== VIT_16s0050g01510 (Protein SGT1-like B) in Vitis vinifera ==

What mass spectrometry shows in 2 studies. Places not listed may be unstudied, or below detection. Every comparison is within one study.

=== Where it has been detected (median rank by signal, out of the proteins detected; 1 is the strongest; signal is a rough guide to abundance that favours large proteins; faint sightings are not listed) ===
- leaf petiole (Vitis vinifera with Grapevine red blotch virus)	no. 270 of 4000 (1 study)
- leaf petiole	no. 380 of 3900 (1 study)
- young leaf (Vitis vinifera with Grapevine red blotch virus)	no. 420 of 2400 (1 study)
- young leaf	no. 450 of 2400 (1 study)
- berry mesocarp	no. 780 of 1400 (1 study)
- leaf (Vitis vinifera with Grapevine red blotch virus)	no. 1200 of 3000 (1 study)
- leaf	no. 1200 of 2900 (1 study)

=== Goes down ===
- veraison vs pre-veraison — berry mesocarp of Niagara Rosada grapevine — 1.5× (n=3)